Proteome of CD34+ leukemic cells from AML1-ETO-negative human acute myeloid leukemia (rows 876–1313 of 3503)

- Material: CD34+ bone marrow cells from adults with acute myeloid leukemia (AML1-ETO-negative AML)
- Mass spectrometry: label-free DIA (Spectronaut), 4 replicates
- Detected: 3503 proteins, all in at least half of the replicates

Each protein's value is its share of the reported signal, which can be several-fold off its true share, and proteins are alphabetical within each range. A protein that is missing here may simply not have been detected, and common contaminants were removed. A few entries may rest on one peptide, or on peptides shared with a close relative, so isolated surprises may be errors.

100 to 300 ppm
Gene,Accession,Name
AARS1,P49588,"Alanine--tRNA ligase, cytoplasmic"
ABHD14B,Q96IU4,Putative protein-lysine deacylase ABHD14B
ACADS,P16219,"Short-chain specific acyl-CoA dehydrogenase, mitochondrial"
ACBD3,Q9H3P7,Golgi resident protein GCP60
ACOT1,Q86TX2,Acyl-coenzyme A thioesterase 1
ACOT7,O00154,Cytosolic acyl coenzyme A thioester hydrolase
ACP1,P24666,Low molecular weight phosphotyrosine protein phosphatase
ACSS1,Q9NUB1,"Acetyl-coenzyme A synthetase 2-like, mitochondrial"
ADD1,P35611,Alpha-adducin
AGK,Q53H12,"Acylglycerol kinase, mitochondrial"
AGPAT4,Q9NRZ5,1-acyl-sn-glycerol-3-phosphate acyltransferase delta
AIF1,P55008,Allograft inflammatory factor 1
AKR1B1,P15121,Aldo-keto reductase family 1 member B1
AKR1C3,P42330,Aldo-keto reductase family 1 member C3
ALDH18A1,P54886,Delta-1-pyrroline-5-carboxylate synthase
ALDH1B1,P30837,"Aldehyde dehydrogenase X, mitochondrial"
AMPD2,Q01433,AMP deaminase 2
ANPEP,P15144,Aminopeptidase N
ANXA5,P08758,Annexin A5
ANXA7,P20073,Annexin A7
AP2B1,P63010,AP-2 complex subunit beta
AP2M1,Q96CW1,AP-2 complex subunit mu
APOBR,Q0VD83,Apolipoprotein B receptor
APOO,Q9BUR5,MICOS complex subunit MIC26
ARCN1,P48444,Coatomer subunit delta
ARF4,P18085,ADP-ribosylation factor 4
ARFGAP2,Q8N6H7,ADP-ribosylation factor GTPase-activating protein 2
ARGLU1,Q9NWB6,Arginine and glutamate-rich protein 1
ARHGEF1,Q92888,Rho guanine nucleotide exchange factor 1
ARHGEF2,Q92974,Rho guanine nucleotide exchange factor 2
ARHGEF6,Q15052,Rho guanine nucleotide exchange factor 6
ARPC5,O15511,Actin-related protein 2/3 complex subunit 5
ARPC5L,Q9BPX5,Actin-related protein 2/3 complex subunit 5-like protein
ASPH,Q12797,Aspartyl/asparaginyl beta-hydroxylase
ATAD3B,Q5T9A4,ATPase family AAA domain-containing protein 3B
ATP1A1,P05023,Sodium/potassium-transporting ATPase subunit alpha-1
ATP5MJ,P56378,"ATP synthase F(0) complex subunit j, mitochondrial"
ATP6V0D1,P61421,V-type proton ATPase subunit d 1
ATXN2L,Q8WWM7,Ataxin-2-like protein
BCL2L13,Q9BXK5,Bcl-2-like protein 13
BCL9,O00512,B-cell CLL/lymphoma 9 protein
BLMH,Q13867,Bleomycin hydrolase
BLVRB,P30043,Flavin reductase (NADPH)
BROX,Q5VW32,BRO1 domain-containing protein BROX
BZW2,Q9Y6E2,eIF5-mimic protein 1
CAPRIN1,Q14444,Caprin-1
CBX5,P45973,Chromobox protein homolog 5
CCDC12,Q8WUD4,Coiled-coil domain-containing protein 12
CCDC47,Q96A33,PAT complex subunit CCDC47
CCS,O14618,Copper chaperone for superoxide dismutase
CCT5,P48643,T-complex protein 1 subunit epsilon
CDC42,P60953,Cell division control protein 42 homolog
CELF2,O95319,CUGBP Elav-like family member 2
CEPT1,Q9Y6K0,Choline/ethanolaminephosphotransferase 1
CGGBP1,Q9UFW8,CGG triplet repeat-binding protein 1
CHD2,O14647,Chromodomain-helicase-DNA-binding protein 2
CHERP,Q8IWX8,Calcium homeostasis endoplasmic reticulum protein
CHLSN,Q9BRJ6,Protein cholesin
CHMP2A,O43633,Charged multivesicular body protein 2a
CHMP4A,Q9BY43,Charged multivesicular body protein 4a
CISD2,Q8N5K1,CDGSH iron-sulfur domain-containing protein 2
CLIP2,Q9UDT6,CAP-Gly domain-containing linker protein 2
CLTB,P09497,Clathrin light chain B
CNN3,Q15417,Calponin-3
CNOT2,Q9NZN8,CCR4-NOT transcription complex subunit 2
CNPY3,Q9BT09,Protein canopy homolog 3
COPB1,P53618,Coatomer subunit beta
CORO7,P57737,Coronin-7
CPNE1,Q99829,Copine-1
CPSF6,Q16630,Cleavage and polyadenylation specificity factor subunit 6
CREB1,P16220,Cyclic AMP-responsive element-binding protein 1
CRIP1,P50238,Cysteine-rich protein 1
CSNK2A1,P68400,Casein kinase II subunit alpha
CST3,P01034,Cystatin-C
CSTB,P04080,Cystatin-B
CSTF2,P33240,Cleavage stimulation factor subunit 2
CTBP1,Q13363,C-terminal-binding protein 1
CTSG,P08311,Cathepsin G
CYB5B,O43169,Cytochrome b5 type B
DAD1,P61803,Dolichyl-diphosphooligosaccharide--protein glycosyltransferase subunit DAD1
DBI,P07108,Acyl-CoA-binding protein
DCPS,Q96C86,m7GpppX diphosphatase
DCTN1,Q14203,Dynactin subunit 1
DDAH2,O95865,Putative hydrolase DDAH2
DDHD1,Q8NEL9,Phospholipase DDHD1
DDI2,Q5TDH0,Protein DDI1 homolog 2
DDX21,Q9NR30,Nucleolar RNA helicase 2
DDX46,Q7L014,Probable ATP-dependent RNA helicase DDX46
DEF6,Q9H4E7,Differentially expressed in FDCP 6 homolog
DFFA,O00273,DNA fragmentation factor subunit alpha
DGLUCY,Q7Z3D6,"D-glutamate cyclase, mitochondrial"
DHRS7,Q9Y394,Dehydrogenase/reductase SDR family member 7
DIABLO,Q9NR28,Diablo IAP-binding mitochondrial protein
DIAPH1,O60610,Protein diaphanous homolog 1
DNAJA2,O60884,DnaJ homolog subfamily A member 2
DNAJB1,P25685,DnaJ homolog subfamily B member 1
DNAJB11,Q9UBS4,DnaJ homolog subfamily B member 11
DNAJC9,Q8WXX5,DnaJ homolog subfamily C member 9
DNASE2,O00115,Deoxyribonuclease-2-alpha
DNM2,P50570,Dynamin-2
DOCK8,Q8NF50,Dedicator of cytokinesis protein 8
DPF2,Q92785,Zinc finger protein ubi-d4
DPP3,Q9NY33,Dipeptidyl peptidase 3
DPP7,Q9UHL4,Dipeptidyl peptidase 2
DPYD,Q12882,Dihydropyrimidine dehydrogenase [NADP(+)]
DPYSL2,Q16555,Dihydropyrimidinase-related protein 2
DPYSL3,Q14195,Dihydropyrimidinase-related protein 3
DRG1,Q9Y295,Developmentally-regulated GTP-binding protein 1
DSTN,P60981,Destrin
DYNC1I2,Q13409,Cytoplasmic dynein 1 intermediate chain 2
DYNC1LI1,Q9Y6G9,Cytoplasmic dynein 1 light intermediate chain 1
DYNLRB1,Q9NP97,Dynein light chain roadblock-type 1
ECHDC1,Q9NTX5,Ethylmalonyl-CoA decarboxylase
ECI1,P42126,"Enoyl-CoA delta isomerase 1, mitochondrial"
EDF1,O60869,Endothelial differentiation-related factor 1
EIF2AK2,P19525,"Interferon-induced, double-stranded RNA-activated protein kinase"
EIF3C,Q99613,Eukaryotic translation initiation factor 3 subunit C
EIF3D,O15371,Eukaryotic translation initiation factor 3 subunit D
EIF3E,P60228,Eukaryotic translation initiation factor 3 subunit E
EIF3F,O00303,Eukaryotic translation initiation factor 3 subunit F
EIF3I,Q13347,Eukaryotic translation initiation factor 3 subunit I
EIF4A3,P38919,Eukaryotic initiation factor 4A-III
EIF4G1,Q04637,Eukaryotic translation initiation factor 4 gamma 1
EIF4G2,P78344,Eukaryotic translation initiation factor 4 gamma 2
EIF5,P55010,Eukaryotic translation initiation factor 5
ELF1,P32519,ETS-related transcription factor Elf-1
EMSY,Q7Z589,BRCA2-interacting transcriptional repressor EMSY
ERAP1,Q9NZ08,Endoplasmic reticulum aminopeptidase 1
ERH,P84090,Enhancer of rudimentary homolog
ESD,P10768,S-formylglutathione hydrolase
ETF1,P62495,Eukaryotic peptide chain release factor subunit 1
ETV6,P41212,Transcription factor ETV6
F11R,Q9Y624,Junctional adhesion molecule A
FAM162A,Q96A26,Protein FAM162A
FAM98B,Q52LJ0,Protein FAM98B
FARSB,Q9NSD9,Phenylalanine--tRNA ligase beta subunit
FASN,P49327,Fatty acid synthase
FER,P16591,Tyrosine-protein kinase Fer
FKBP1A,P62942,Peptidyl-prolyl cis-trans isomerase FKBP1A
FLII,Q13045,Protein flightless-1 homolog
FMNL1,O95466,Formin-like protein 1
FRG1,Q14331,Protein FRG1
FSIP2,Q5CZC0,Fibrous sheath-interacting protein 2
FUBP3,Q96I24,Far upstream element-binding protein 3
G3BP1,Q13283,Ras GTPase-activating protein-binding protein 1
GALK1,P51570,Galactokinase
GARS1,P41250,Glycine--tRNA ligase
GART,P22102,Trifunctional purine biosynthetic protein adenosine-3
GATAD2B,Q8WXI9,Transcriptional repressor p66-beta
GFUS,Q13630,GDP-L-fucose synthase
GGH,Q92820,Gamma-glutamyl hydrolase
GJA8,P48165,Gap junction alpha-8 protein
GLOD4,Q9HC38,Glyoxalase domain-containing protein 4
GLRX3,O76003,Glutaredoxin-3
GLYR1,Q49A26,Cytokine-like nuclear factor N-PAC
GOLPH3,Q9H4A6,Golgi phosphoprotein 3
GSPT1,P15170,Eukaryotic peptide chain release factor GTP-binding subunit ERF3A
GTPBP1,O00178,GTP-binding protein 1
GUCY2F,P51841,Retinal guanylyl cyclase 2
GUSB,P08236,Beta-glucuronidase
HARS1,P12081,"Histidine--tRNA ligase, cytoplasmic"
HDGFL2,Q7Z4V5,Hepatoma-derived growth factor-related protein 2
HEXA,P06865,Beta-hexosaminidase subunit alpha
HEXB,P07686,Beta-hexosaminidase subunit beta
HLA-DRA,P01903,"HLA class II histocompatibility antigen, DR alpha chain"
HNRNPH2,P55795,Heterogeneous nuclear ribonucleoprotein H2
HNRNPUL1,Q9BUJ2,Heterogeneous nuclear ribonucleoprotein U-like protein 1
HPCAL1,P37235,Hippocalcin-like protein 1
HSPH1,Q92598,Heat shock protein 105 kDa
HUWE1,Q7Z6Z7,E3 ubiquitin-protein ligase HUWE1
IARS1,P41252,"Isoleucine--tRNA ligase, cytoplasmic"
IARS2,Q9NSE4,"Isoleucine--tRNA ligase, mitochondrial"
IK,Q13123,Protein Red
IL16,Q14005,Pro-interleukin-16
INPP5D,Q92835,"Phosphatidylinositol 3,4,5-trisphosphate 5-phosphatase 1"
IRF2BP2,Q7Z5L9,Interferon regulatory factor 2-binding protein 2
ISOC1,Q96CN7,Isochorismatase domain-containing protein 1
ITGB2,P05107,Integrin beta-2
ITPR2,Q14571,"Inositol 1,4,5-trisphosphate-gated calcium channel ITPR2"
IVD,P26440,"Isovaleryl-CoA dehydrogenase, mitochondrial"
JPT2,Q9H910,Jupiter microtubule associated homolog 2
KIF2A,O00139,Kinesin-like protein KIF2A
KLC1,Q07866,Kinesin light chain 1
LAMTOR3,Q9UHA4,Ragulator complex protein LAMTOR3
LAMTOR5,O43504,Ragulator complex protein LAMTOR5
LANCL1,O43813,Glutathione S-transferase LANCL1
LARS1,Q9P2J5,"Leucine--tRNA ligase, cytoplasmic"
LCLAT1,Q6UWP7,Lysocardiolipin acyltransferase 1
LGALS9,O00182,Galectin-9
LMAN1,P49257,Protein ERGIC-53
LMAN2,Q12907,Vesicular integral-membrane protein VIP36
LONP1,P36776,"Lon protease homolog, mitochondrial"
LRBA,P50851,Lipopolysaccharide-responsive and beige-like anchor protein
LRRFIP1,Q32MZ4,Leucine-rich repeat flightless-interacting protein 1
LSM2,Q9Y333,U6 snRNA-associated Sm-like protein LSm2
LSM6,P62312,U6 snRNA-associated Sm-like protein LSm6
LSP1,P33241,Lymphocyte-specific protein 1
LTC4S,Q16873,Leukotriene C4 synthase
LYN,P07948,Tyrosine-protein kinase Lyn
LYPLA2,O95372,Acyl-protein thioesterase 2
LYZ,P61626,Lysozyme C
MACF1,Q9UPN3,"Microtubule-actin cross-linking factor 1, isoforms 1/2/3/4/5"
MAGOH,P61326,Protein mago nashi homolog
MAP1B,P46821,Microtubule-associated protein 1B
MAP1S,Q66K74,Microtubule-associated protein 1S
MAPRE1,Q15691,Microtubule-associated protein RP/EB family member 1
MARS1,P56192,"Methionine--tRNA ligase, cytoplasmic"
MBOAT7,Q96N66,Membrane-bound acylglycerophosphatidylinositol O-acyltransferase MBOAT7
MCFD2,Q8NI22,Multiple coagulation factor deficiency protein 2
MCM2,P49736,DNA replication licensing factor MCM2
MCM5,P33992,DNA replication licensing factor MCM5
MICAL1,Q8TDZ2,[F-actin]-monooxygenase MICAL1
MOB4,Q9Y3A3,MOB-like protein phocein
MPG,P29372,DNA-3-methyladenine glycosylase
MPST,P25325,3-mercaptopyruvate sulfurtransferase
MRPL12,P52815,Large ribosomal subunit protein bL12m
MRTO4,Q9UKD2,mRNA turnover protein 4 homolog
MSH5,O43196,MutS protein homolog 5
MT-ATP6,P00846,ATP synthase F(0) complex subunit a
MTAP,Q13126,S-methyl-5'-thioadenosine phosphorylase
MTHFD1L,Q6UB35,"Monofunctional C1-tetrahydrofolate synthase, mitochondrial"
MVP,Q14764,Major vault protein
MYO18A,Q92614,Unconventional myosin-XVIIIa
MYO1F,O00160,Unconventional myosin-If
MZB1,Q8WU39,Marginal zone B- and B1-cell-specific protein
NADK2,Q4G0N4,"NAD kinase 2, mitochondrial"
NAE1,Q13564,NEDD8-activating enzyme E1 regulatory subunit
NAPA,P54920,Alpha-soluble NSF attachment protein
NAT10,Q9H0A0,RNA cytidine acetyltransferase
NAXE,Q8NCW5,NAD(P)H-hydrate epimerase
NCBP1,Q09161,Nuclear cap-binding protein subunit 1
NDUFA3,O95167,NADH dehydrogenase [ubiquinone] 1 alpha subcomplex subunit 3
NDUFA4,O00483,Cytochrome c oxidase subunit NDUFA4
NDUFA5,Q16718,NADH dehydrogenase [ubiquinone] 1 alpha subcomplex subunit 5
NDUFB3,O43676,NADH dehydrogenase [ubiquinone] 1 beta subcomplex subunit 3
NDUFB9,Q9Y6M9,NADH dehydrogenase [ubiquinone] 1 beta subcomplex subunit 9
NDUFS3,O75489,"NADH dehydrogenase [ubiquinone] iron-sulfur protein 3, mitochondrial"
NDUFS4,O43181,"NADH dehydrogenase [ubiquinone] iron-sulfur protein 4, mitochondrial"
NDUFV1,P49821,"NADH dehydrogenase [ubiquinone] flavoprotein 1, mitochondrial"
NEK9,Q8TD19,Serine/threonine-protein kinase Nek9
NFE2,Q16621,Transcription factor NF-E2 45 kDa subunit
NIBAN1,Q9BZQ8,Protein Niban 1
NIF3L1,Q9GZT8,NIF3-like protein 1
NIT2,Q9NQR4,Omega-amidase NIT2
NLN,Q9BYT8,"Neurolysin, mitochondrial"
NOMO3/NOMO1/NOMO2,P69849,BOS complex subunit NOMO3
NONO,Q15233,Non-POU domain-containing octamer-binding protein
NPEPPS,P55786,Puromycin-sensitive aminopeptidase
NRAS,P01111,GTPase NRas
NSF,P46459,Vesicle-fusing ATPase
NSUN2,Q08J23,RNA cytosine C(5)-methyltransferase NSUN2
NT5C2,P49902,Cytosolic purine 5'-nucleotidase
NUCKS1,Q9H1E3,Nuclear ubiquitous casein and cyclin-dependent kinase substrate 1
NUDT3,O95989,Diphosphoinositol polyphosphate phosphohydrolase 1
NUP43,Q8NFH3,Nucleoporin Nup43
NUP98,P52948,Nuclear pore complex protein Nup98-Nup96
NUTF2,P61970,Nuclear transport factor 2
OLA1,Q9NTK5,Obg-like ATPase 1
OSGEP,Q9NPF4,tRNA N6-adenosine threonylcarbamoyltransferase
OTUB1,Q96FW1,Ubiquitin thioesterase OTUB1
OXSR1,O95747,Serine/threonine-protein kinase OSR1
PABPN1,Q86U42,Polyadenylate-binding protein 2
PACSIN2,Q9UNF0,Protein kinase C and casein kinase substrate in neurons protein 2
PAFAH1B1,P43034,Platelet-activating factor acetylhydrolase IB subunit beta
PAPSS1,O43252,Bifunctional 3'-phosphoadenosine 5'-phosphosulfate synthase 1
PBXIP1,Q96AQ6,Pre-B-cell leukemia transcription factor-interacting protein 1
PCCB,P05166,"Propionyl-CoA carboxylase beta chain, mitochondrial"
PCK2,Q16822,"Phosphoenolpyruvate carboxykinase [GTP], mitochondrial"
PCMT1,P22061,Protein-L-isoaspartate(D-aspartate) O-methyltransferase
PDCD5,O14737,Programmed cell death protein 5
PDIA5,Q14554,Protein disulfide-isomerase A5
PDLIM7,Q9NR12,PDZ and LIM domain protein 7
PDS5A,Q29RF7,Sister chromatid cohesion protein PDS5 homolog A
PFAS,O15067,Phosphoribosylformylglycinamidine synthase
PFDN2,Q9UHV9,Prefoldin subunit 2
PFDN5,Q99471,Prefoldin subunit 5
PFKL,P17858,"ATP-dependent 6-phosphofructokinase, liver type"
PIN1,Q13526,Peptidyl-prolyl cis-trans isomerase NIMA-interacting 1
PITPNB,P48739,Phosphatidylinositol transfer protein beta isoform
PLCG2,P16885,"1-phosphatidylinositol 4,5-bisphosphate phosphodiesterase gamma-2"
PLEC,Q15149,Plectin
PLPBP,O94903,Pyridoxal phosphate homeostasis protein
PNN,Q9H307,Pinin
POLR2B,P30876,DNA-directed RNA polymerase II subunit RPB2
POLR2E,P19388,"DNA-directed RNA polymerases I, II, and III subunit RPABC1"
POLR2K,P53803,"DNA-directed RNA polymerases I, II, and III subunit RPABC4"
PPIG,Q13427,Peptidyl-prolyl cis-trans isomerase G
PPIH,O43447,Peptidyl-prolyl cis-trans isomerase H
PPM1F,P49593,Protein phosphatase 1F
PPP1R8,Q12972,Nuclear inhibitor of protein phosphatase 1
PPP3CB,P16298,Serine/threonine-protein phosphatase 2B catalytic subunit beta isoform
PPT1,P50897,Palmitoyl-protein thioesterase 1
PRAM1,Q96QH2,PML-RARA-regulated adapter molecule 1
PRCP,P42785,Lysosomal Pro-X carboxypeptidase
PRDX2,P32119,Peroxiredoxin-2
PRKACA,P17612,cAMP-dependent protein kinase catalytic subunit alpha
PRKCB,P05771,Protein kinase C beta type
PRMT1,Q99873,Protein arginine N-methyltransferase 1
PRP4K,Q13523,Serine/threonine-protein kinase PRP4 homolog
PRPF4,O43172,U4/U6 small nuclear ribonucleoprotein Prp4
PRPF40A,O75400,Pre-mRNA-processing factor 40 homolog A
PRPF6,O94906,Pre-mRNA-processing factor 6
PRPF8,Q6P2Q9,Pre-mRNA-processing-splicing factor 8
PRRC2C,Q9Y520,Protein PRRC2C
PSMB6,P28072,Proteasome subunit beta type-6
PSMB7,Q99436,Proteasome subunit beta type-7
PSMB9,P28065,Proteasome subunit beta type-9
PSMC5,P62195,26S proteasome regulatory subunit 8
PSMC6,P62333,26S proteasome regulatory subunit 10B
PSMD1,Q99460,26S proteasome non-ATPase regulatory subunit 1
PSMD14,O00487,26S proteasome non-ATPase regulatory subunit 14
PSMD3,O43242,26S proteasome non-ATPase regulatory subunit 3
PSMD6,Q15008,26S proteasome non-ATPase regulatory subunit 6
PSMD7,P51665,26S proteasome non-ATPase regulatory subunit 7
PSMD8,P48556,26S proteasome non-ATPase regulatory subunit 8
PSMD9,O00233,26S proteasome non-ATPase regulatory subunit 9
PTPN7,P35236,Tyrosine-protein phosphatase non-receptor type 7
PVALB,P20472,Parvalbumin alpha
PYCR2,Q96C36,Pyrroline-5-carboxylate reductase 2
PYM1,Q9BRP8,Partner of Y14 and mago
QDPR,P09417,Dihydropteridine reductase
RAB2A,P61019,Ras-related protein Rab-2A
RAB6A,P20340,Ras-related protein Rab-6A
RAB8A,P61006,Ras-related protein Rab-8A
RAD21,O60216,Double-strand-break repair protein rad21 homolog
RAD50,Q92878,DNA repair protein RAD50
RALB,P11234,Ras-related protein Ral-B
RANGAP1,P46060,Ran GTPase-activating protein 1
RBM10,P98175,RNA-binding protein 10
RBM12,Q9NTZ6,RNA-binding protein 12
RBM25,P49756,RNA-binding protein 25
RBM39,Q14498,RNA-binding protein 39
RCN2,Q14257,Reticulocalbin-2
RCSD1,Q6JBY9,CapZ-interacting protein
RNASEH2C,Q8TDP1,Ribonuclease H2 subunit C
RNPEP,Q9H4A4,Aminopeptidase B
RNPS1,Q15287,RNA-binding protein with serine-rich domain 1
RO60,P10155,RNA-binding protein RO60
RPL15,P61313,Large ribosomal subunit protein eL15
RPL29,P47914,Large ribosomal subunit protein eL29
RPL30,P62888,Large ribosomal subunit protein eL30
RPL32,P62910,Large ribosomal subunit protein eL32
RPL36,Q9Y3U8,Large ribosomal subunit protein eL36
RPL37A,P61513,Large ribosomal subunit protein eL43
RPS24,P62847,Small ribosomal subunit protein eS24
RPUSD1,Q9UJJ7,RNA pseudouridylate synthase domain-containing protein 1
RRBP1,Q9P2E9,Ribosome-binding protein 1
RYR1,P21817,Ryanodine receptor 1
S100A8,P05109,Protein S100-A8
SACM1L,Q9NTJ5,Phosphatidylinositol-3-phosphatase SAC1
SAE1,Q9UBE0,SUMO-activating enzyme subunit 1
SAMM50,Q9Y512,Sorting and assembly machinery component 50 homolog
SAP18,O00422,Histone deacetylase complex subunit SAP18
SARS1,P49591,"Serine--tRNA ligase, cytoplasmic"
SARS2,Q9NP81,"Serine--tRNA ligase, mitochondrial"
SASH3,O75995,SAM and SH3 domain-containing protein 3
SCAF4,O95104,SR-related and CTD-associated factor 4
SCAMP3,O14828,Secretory carrier-associated membrane protein 3
SCFD1,Q8WVM8,Sec1 family domain-containing protein 1
SEC23IP,Q9Y6Y8,SEC23-interacting protein
SEC24C,P53992,Protein transport protein Sec24C
SEC61B,P60468,Protein transport protein Sec61 subunit beta
SEPTIN9,Q9UHD8,Septin-9
SERF2,P84101,Small EDRK-rich factor 2
SERPINA1,P01009,Alpha-1-antitrypsin
SERPINA3,P01011,Alpha-1-antichymotrypsin
SF3A2,Q15428,Splicing factor 3A subunit 2
SF3A3,Q12874,Splicing factor 3A subunit 3
SHMT2,P34897,"Serine hydroxymethyltransferase, mitochondrial"
SHQ1,Q6PI26,Protein SHQ1 homolog
SKP1,P63208,S-phase kinase-associated protein 1
SMARCA2,P51531,SWI/SNF-related matrix-associated actin-dependent regulator of chromatin subfamily A member 2
SMARCB1,Q12824,SWI/SNF-related matrix-associated actin-dependent regulator of chromatin subfamily B member 1
SMARCC1,Q92922,SWI/SNF complex subunit SMARCC1
SMG1,Q96Q15,Serine/threonine-protein kinase SMG1
SMNDC1,O75940,Survival of motor neuron-related-splicing factor 30
SNRPGP15/SNRPG,A8MWD9,Putative small nuclear ribonucleoprotein G-like protein 15
SNW1,Q13573,SNW domain-containing protein 1
SNX1,Q13596,Sorting nexin-1
SNX2,O60749,Sorting nexin-2
SON,P18583,Protein SON
SPCS1,Q9Y6A9,Signal peptidase complex subunit 1
SPCS2,Q15005,Signal peptidase complex subunit 2
SPCS3,P61009,Signal peptidase complex subunit 3
SRM,P19623,Spermidine synthase
SRP72,O76094,Signal recognition particle subunit SRP72
SRSF4,Q08170,Serine/arginine-rich splicing factor 4
SSR4,P51571,Translocon-associated protein subunit delta
STAT3,P40763,Signal transducer and activator of transcription 3
STAT5B,P51692,Signal transducer and activator of transcription 5B
STT3A,P46977,Dolichyl-diphosphooligosaccharide--protein glycosyltransferase subunit STT3A
STT3B,Q8TCJ2,Dolichyl-diphosphooligosaccharide--protein glycosyltransferase subunit STT3B
SUCLG2,Q96I99,"Succinate--CoA ligase [GDP-forming] subunit beta, mitochondrial"
SUMF2,Q8NBJ7,Inactive C-alpha-formylglycine-generating enzyme 2
SYK,P43405,Tyrosine-protein kinase SYK
SYPL1,Q16563,Synaptophysin-like protein 1
SYTL1,Q8IYJ3,Synaptotagmin-like protein 1
TAOK3,Q9H2K8,Serine/threonine-protein kinase TAO3
TAP1,Q03518,Antigen peptide transporter 1
TBC1D15,Q8TC07,TBC1 domain family member 15
TBXAS1,P24557,Thromboxane-A synthase
TCERG1,O14776,Transcription elongation regulator 1
TES,Q9UGI8,Testin
TFRC,P02786,Transferrin receptor protein 1
THOC1,Q96FV9,THO complex subunit 1
THYN1,Q9P016,Thymocyte nuclear protein 1
TIA1,P31483,Cytotoxic granule associated RNA binding protein TIA1
TKFC,Q3LXA3,Triokinase/FMN cyclase
TMED10,P49755,Transmembrane emp24 domain-containing protein 10
TMED5,Q9Y3A6,Transmembrane emp24 domain-containing protein 5
TMED9,Q9BVK6,Transmembrane emp24 domain-containing protein 9
TOM1,O60784,Target of Myb1 membrane trafficking protein
TP53BP1,Q12888,TP53-binding protein 1
TPD52L2,O43399,Tumor protein D54
TPT1,P13693,Translationally-controlled tumor protein
TRA2B,P62995,Transformer-2 protein homolog beta
TRAP1,Q12931,"Heat shock protein 75 kDa, mitochondrial"
TRIM25,Q14258,E3 ubiquitin/ISG15 ligase TRIM25
TXNDC17,Q9BRA2,Thioredoxin domain-containing protein 17
TYMP,P19971,Thymidine phosphorylase
UBAP2L,Q14157,Ubiquitin-associated protein 2-like
UBE2K,P61086,Ubiquitin-conjugating enzyme E2 K
UBFD1,O14562,Ubiquitin domain-containing protein UBFD1
UBTF,P17480,Nucleolar transcription factor 1
UROD,P06132,Uroporphyrinogen decarboxylase
USO1,O60763,General vesicular transport factor p115
USP10,Q14694,Ubiquitin carboxyl-terminal hydrolase 10
USP7,Q93009,Ubiquitin carboxyl-terminal hydrolase 7
UTRN,P46939,Utrophin
VARS1,P26640,Valine--tRNA ligase
VPS29,Q9UBQ0,Vacuolar protein sorting-associated protein 29
WARS1,P23381,"Tryptophan--tRNA ligase, cytoplasmic"
WAS,P42768,Actin nucleation-promoting factor WAS
WDR36,Q8NI36,WD repeat-containing protein 36
WRNIP1,Q96S55,ATPase WRNIP1
YLPM1,P49750,YLP motif-containing protein 1
YTHDF3,Q7Z739,YTH domain-containing family protein 3
ZNF512,Q96ME7,Zinc finger protein 512